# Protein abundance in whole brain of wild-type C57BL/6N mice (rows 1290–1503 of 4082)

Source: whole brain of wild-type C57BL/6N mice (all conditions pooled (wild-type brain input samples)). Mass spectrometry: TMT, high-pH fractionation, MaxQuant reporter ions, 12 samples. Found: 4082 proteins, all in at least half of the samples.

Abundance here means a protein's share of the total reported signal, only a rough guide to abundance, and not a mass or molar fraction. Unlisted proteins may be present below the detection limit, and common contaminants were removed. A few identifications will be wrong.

| Gene | Protein name | Abundance (ppm) |
| --- | --- | --- |
| Tom1l2 | TOM1-like protein 2 | 170 |
| Afdn | Afadin | 170 |
| Acadsb | Short/branched chain specific acyl-CoA dehydrogenase, mitochondrial | 170 |
| Zfr | Zinc finger RNA-binding protein | 170 |
| Pip4k2b | Phosphatidylinositol 5-phosphate 4-kinase type-2 beta | 170 |
| Clint1 | Clathrin interactor 1 | 170 |
| Ociad1 | OCIA domain-containing protein 1 | 170 |
| G3bp2 | Ras GTPase-activating protein-binding protein 2 | 170 |
| Mrpl12 | Large ribosomal subunit protein bL12m | 170 |
| Blvra | Biliverdin reductase A | 170 |
| Gnpda2 | Glucosamine-6-phosphate deaminase 2 | 170 |
| Brox | BRO1 domain-containing protein BROX | 170 |
| Nap1l4 | Nucleosome assembly protein 1-like 4 | 170 |
| Nfia | Nuclear factor 1 A-type | 170 |
| Ccdc25 | Coiled-coil domain-containing protein 25 | 170 |
| Shroom3 | Protein Shroom3 | 170 |
| Bpgm | Bisphosphoglycerate mutase | 170 |
| Oxr1 | Oxidation resistance protein 1 | 170 |
| Shroom2 | Protein Shroom2 | 170 |
| Akap7 | A-kinase anchor protein 7 isoform alpha | 170 |
| Srsf3 | Serine/arginine-rich splicing factor 3 | 170 |
| Tmpo | Lamina-associated polypeptide 2, isoforms beta/delta/epsilon/gamma | 170 |
| Cmpk2 | UMP-CMP kinase 2, mitochondrial | 170 |
| Nfu1 | NFU1 iron-sulfur cluster scaffold homolog, mitochondrial | 170 |
| Dnajb11 | DnaJ homolog subfamily B member 11 | 170 |
| Cul1 | Cullin-1 | 170 |
| FAM120A | Constitutive coactivator of PPAR-gamma-like protein 1 | 170 |
| Arfip1 | Arfaptin-1 | 170 |
| Acyp1 | Acylphosphatase-1 | 170 |
| Skic8 | Superkiller complex protein 8 | 170 |
| Akt1 | RAC-alpha serine/threonine-protein kinase | 170 |
| Dnajc6 | Auxilin | 170 |
| Ppfia3 | Liprin-alpha-3 | 160 |
| Afg3l2 | Mitochondrial inner membrane m-AAA protease component AFG3L2 | 160 |
| Eci2 | Enoyl-CoA delta isomerase 2 | 160 |
| Gpm6b | Neuronal membrane glycoprotein M6-b | 160 |
| Hmox2 | Heme oxygenase 2 | 160 |
| Stt3a | Dolichyl-diphosphooligosaccharide--protein glycosyltransferase subunit STT3A | 160 |
| Hpcal4 | Hippocalcin-like protein 4 | 160 |
| Mpst | 3-mercaptopyruvate sulfurtransferase | 160 |
| Akap5 | A-kinase anchor protein 5 | 160 |
| Ddx19a | ATP-dependent RNA helicase DDX19A | 160 |
| Abcd3 | ATP-binding cassette sub-family D member 3 | 160 |
| Atp6ap1 | V-type proton ATPase subunit S1 | 160 |
| Prnp | Major prion protein | 160 |
| Appl1 | DCC-interacting protein 13-alpha | 160 |
| Shank2 | SH3 and multiple ankyrin repeat domains protein 2 | 160 |
| Tor1aip1 | Torsin-1A-interacting protein 1 | 160 |
| Asah1 | Acid ceramidase | 160 |
| Fahd2a | Oxaloacetate tautomerase Fahd2a, mitochondrial | 160 |
| Abhd14b | Putative protein-lysine deacylase ABHD14B | 160 |
| Sec23ip | SEC23-interacting protein | 160 |
| Txnrd1 | Thioredoxin reductase 1, cytoplasmic | 160 |
| Sh3glb1 | Endophilin-B1 | 160 |
| Psma5 | Proteasome subunit alpha type-5 | 160 |
| Hibadh | 3-hydroxyisobutyrate dehydrogenase, mitochondrial | 160 |
| Ndufb1 | NADH dehydrogenase [ubiquinone] 1 beta subcomplex subunit 1 | 160 |
| Hmgn2 | Non-histone chromosomal protein HMG-17 | 160 |
| Mvp | Major vault protein | 160 |
| Ubtf | Nucleolar transcription factor 1 | 160 |
| Rps27l | Small ribosomal subunit protein eS27-like | 160 |
| Phyhip | Phytanoyl-CoA hydroxylase-interacting protein | 160 |
| Rps18 | Small ribosomal subunit protein uS13 | 160 |
| Syngr1 | Synaptogyrin-1 | 160 |
| Dctn3 | Dynactin subunit 3 | 160 |
| Rbm3 | RNA-binding protein 3 | 160 |
| Scg3 | Secretogranin-3 | 160 |
| Vwa8 | von Willebrand factor A domain-containing protein 8 | 160 |
| Tubb4a | Tubulin beta-4A chain | 160 |
| Acbd6 | Acyl-CoA-binding domain-containing protein 6 | 160 |
| Bcl2l13 | Bcl-2-like protein 13 | 160 |
| Wipf2 | WAS/WASL-interacting protein family member 2 | 160 |
| Psmd14 | 26S proteasome non-ATPase regulatory subunit 14 | 160 |
| Pgm2l1 | Glucose 1,6-bisphosphate synthase | 160 |
| Cplx1 | Complexin-1 | 160 |
| Igfbp5 | Insulin-like growth factor-binding protein 5 | 160 |
| Lrrc57 | Leucine-rich repeat-containing protein 57 | 160 |
| Rap2a | Ras-related protein Rap-2a | 160 |
| Gas7 | Growth arrest-specific protein 7 | 160 |
| Lamtor1 | Ragulator complex protein LAMTOR1 | 160 |
| Arhgef7 | Rho guanine nucleotide exchange factor 7 | 160 |
| Cpt2 | Carnitine O-palmitoyltransferase 2, mitochondrial | 160 |
| Raly | RNA-binding protein Raly | 160 |
| U2af1 | Splicing factor U2AF 35 kDa subunit | 150 |
| Dbnl | Drebrin-like protein | 150 |
| Pdxp | Chronophin | 150 |
| Ablim1 | Actin-binding LIM protein 1 | 150 |
| Eci1 | Enoyl-CoA delta isomerase 1, mitochondrial | 150 |
| Ube2d3/Ube2d2 | Ubiquitin-conjugating enzyme E2 D3 | 150 |
| Nrxn1 | Neurexin-1 | 150 |
| Sfxn3 | Sideroflexin-3 | 150 |
| Atad1 | Outer mitochondrial transmembrane helix translocase | 150 |
| Cdh13 | Cadherin-13 | 150 |
| Pik3cb | Phosphatidylinositol 4,5-bisphosphate 3-kinase catalytic subunit beta isoform | 150 |
| Pawr | PRKC apoptosis WT1 regulator protein | 150 |
| Ppt1 | Palmitoyl-protein thioesterase 1 | 150 |
| Acat2 | Acetyl-CoA acetyltransferase, cytosolic | 150 |
| Sorl1 | Sortilin-related receptor | 150 |
| Rpn2 | Dolichyl-diphosphooligosaccharide--protein glycosyltransferase subunit 2 | 150 |
| Nutf2 | Nuclear transport factor 2 | 150 |
| Mpp2 | MAGUK p55 subfamily member 2 | 150 |
| Pip5k1c | Phosphatidylinositol 4-phosphate 5-kinase type-1 gamma | 150 |
| Gnb5 | Guanine nucleotide-binding protein subunit beta-5 | 150 |
| Acaa1a/Acaa1b | 3-ketoacyl-CoA thiolase A, peroxisomal | 150 |
| Ddost | Dolichyl-diphosphooligosaccharide--protein glycosyltransferase 48 kDa subunit | 150 |
| Impa1 | Inositol monophosphatase 1 | 150 |
| Crat | Carnitine O-acetyltransferase | 150 |
| Pcbd2 | Pterin-4-alpha-carbinolamine dehydratase 2 | 150 |
| Hsd17b11 | Estradiol 17-beta-dehydrogenase 11 | 150 |
| Mtfr1l | Mitochondrial fission regulator 1-like | 150 |
| Gad2 | Glutamate decarboxylase 2 | 150 |
| Homer3 | Homer protein homolog 3 | 150 |
| Gnl1 | Guanine nucleotide-binding protein-like 1 | 150 |
| Kif1a | Kinesin-like protein KIF1A | 150 |
| Sgta | Small glutamine-rich tetratricopeptide repeat-containing protein alpha | 150 |
| Cdc42ep1 | Cdc42 effector protein 1 | 150 |
| Ap3m1 | AP-3 complex subunit mu-1 | 150 |
| Rrp12 | RRP12-like protein | 150 |
| Hepacam | Hepatic and glial cell adhesion molecule | 150 |
| Akr1c14 | 3-alpha-hydroxysteroid dehydrogenase type 1 | 150 |
| Itsn1 | Intersectin-1 | 150 |
| Strn3 | Striatin-3 | 150 |
| Cetn2 | Centrin-2 | 150 |
| Ndufaf4 | NADH dehydrogenase [ubiquinone] 1 alpha subcomplex assembly factor 4 | 150 |
| Tmod3 | Tropomodulin-3 | 150 |
| Vasp | Vasodilator-stimulated phosphoprotein | 150 |
| Stat1 | Signal transducer and activator of transcription 1 | 150 |
| Trnt1 | CCA tRNA nucleotidyltransferase 1, mitochondrial | 150 |
| Fdps | Farnesyl pyrophosphate synthase | 150 |
| Kif2a | Kinesin-like protein KIF2A | 150 |
| Ttr | Transthyretin | 150 |
| Me2 | NAD-dependent malic enzyme, mitochondrial | 150 |
| Pdxdc1 | Pyridoxal-dependent decarboxylase domain-containing protein 1 | 150 |
| Pxn | Paxillin | 150 |
| Eif3h | Eukaryotic translation initiation factor 3 subunit H | 150 |
| H2-D1/H2-L | H-2 class I histocompatibility antigen, D-B alpha chain | 150 |
| Slc3a2 | Amino acid transporter heavy chain SLC3A2 | 150 |
| Vamp1 | Vesicle-associated membrane protein 1 | 150 |
| Nmral1 | NmrA-like family domain-containing protein 1 | 150 |
| Gstm7 | Glutathione S-transferase Mu 7 | 140 |
| Fas | Tumor necrosis factor receptor superfamily member 6 | 140 |
| Txndc9 | Thioredoxin domain-containing protein 9 | 140 |
| Mtdh | Protein LYRIC | 140 |
| Plcl1 | Inactive phospholipase C-like protein 1 | 140 |
| Tmem65 | Transmembrane protein 65 | 140 |
| Stxbp5l | Syntaxin-binding protein 5-like | 140 |
| Rps24 | Small ribosomal subunit protein eS24 | 140 |
| Pspc1 | Paraspeckle component 1 | 140 |
| Rpl18a | Large ribosomal subunit protein eL20 | 140 |
| Gnb2 | Guanine nucleotide-binding protein G(I)/G(S)/G(T) subunit beta-2 | 140 |
| Cd82 | CD82 antigen | 140 |
| Nme1 | Nucleoside diphosphate kinase A | 140 |
| Apeh | Acylamino-acid-releasing enzyme | 140 |
| Braf/Raf1 | Serine/threonine-protein kinase B-raf | 140 |
| Snw1 | SNW domain-containing protein 1 | 140 |
| Scamp1 | Secretory carrier-associated membrane protein 1 | 140 |
| Pgp | Glycerol-3-phosphate phosphatase | 140 |
| Tmed2 | Transmembrane emp24 domain-containing protein 2 | 140 |
| Diaph2 | Protein diaphanous homolog 2 | 140 |
| Rap1gap | Rap1 GTPase-activating protein 1 | 140 |
| Aifm1 | Apoptosis-inducing factor 1, mitochondrial | 140 |
| Dynlrb1 | Dynein light chain roadblock-type 1 | 140 |
| Cisd3 | CDGSH iron-sulfur domain-containing protein 3, mitochondrial | 140 |
| Lamp1 | Lysosome-associated membrane glycoprotein 1 | 140 |
| Smc1a | Structural maintenance of chromosomes protein 1A | 140 |
| Cpne1 | Copine-1 | 140 |
| Clasp1 | CLIP-associating protein 1 | 140 |
| Rps5 | Small ribosomal subunit protein uS7 | 140 |
| Acot9/Acot10 | Acyl-coenzyme A thioesterase 9, mitochondrial | 140 |
| Plp1 | Myelin proteolipid protein | 140 |
| Itga3 | Integrin alpha-3 | 140 |
| Tiprl | TIP41-like protein | 140 |
| Rpl27a | Large ribosomal subunit protein uL15 | 140 |
| Atp5pf | ATP synthase peripheral stalk subunit F6, mitochondrial | 140 |
| Camk4 | Calcium/calmodulin-dependent protein kinase type IV | 140 |
| Pfas | Phosphoribosylformylglycinamidine synthase | 140 |
| Dock7 | Dedicator of cytokinesis protein 7 | 140 |
| Apoo | MICOS complex subunit Mic26 | 140 |
| Hacd3 | Very-long-chain (3R)-3-hydroxyacyl-CoA dehydratase 3 | 140 |
| Ccdc47 | PAT complex subunit CCDC47 | 140 |
| Eif4h | Eukaryotic translation initiation factor 4H | 140 |
| Lrrc47 | Leucine-rich repeat-containing protein 47 | 140 |
| Nudcd2 | NudC domain-containing protein 2 | 140 |
| Cd34 | Hematopoietic progenitor cell antigen CD34 | 140 |
| Gna11 | Guanine nucleotide-binding protein subunit alpha-11 | 140 |
| Tardbp | TAR DNA-binding protein 43 | 140 |
| Upf1 | Regulator of nonsense transcripts 1 | 140 |
| Nceh1 | Neutral cholesterol ester hydrolase 1 | 140 |
| Fsd1 | Fibronectin type III and SPRY domain-containing protein 1 | 140 |
| Ak2 | Adenylate kinase 2, mitochondrial | 140 |
| Ifit3 | Interferon-induced protein with tetratricopeptide repeats 3 | 140 |
| Emc8 | ER membrane protein complex subunit 8 | 140 |
| Pfdn5 | Prefoldin subunit 5 | 140 |
| Sparcl1 | SPARC-like protein 1 | 140 |
| Mtor | Serine/threonine-protein kinase mTOR | 140 |
| Ipo7 | Importin-7 | 140 |
| Atl1 | Atlastin-1 | 140 |
| Pycr2 | Pyrroline-5-carboxylate reductase 2 | 140 |
| Psmd4 | 26S proteasome non-ATPase regulatory subunit 4 | 140 |
| Ptpn23 | Tyrosine-protein phosphatase non-receptor type 23 | 140 |
| Pon2 | Serum paraoxonase/arylesterase 2 | 140 |
| Prpsap2 | Phosphoribosyl pyrophosphate synthase-associated protein 2 | 140 |
| Btf3l4 | Transcription factor BTF3 homolog 4 | 130 |
| Rgs3 | Regulator of G-protein signaling 3 | 130 |
| Acsf2 | Medium-chain acyl-CoA ligase ACSF2, mitochondrial | 130 |
| Arhgap32 | Rho GTPase-activating protein 32 | 130 |
| Sfxn1 | Sideroflexin-1 | 130 |
| Gdap1l1 | Ganglioside-induced differentiation-associated protein 1-like 1 | 130 |
| Arsb | Arylsulfatase B | 130 |
| Mpp1 | 55 kDa erythrocyte membrane protein | 130 |
| Aldh3a2 | Aldehyde dehydrogenase family 3 member A2 | 130 |
| Cluh | Clustered mitochondria protein homolog | 130 |
| Nfix | Nuclear factor 1 X-type | 130 |
| Trim28 | Transcription intermediary factor 1-beta | 130 |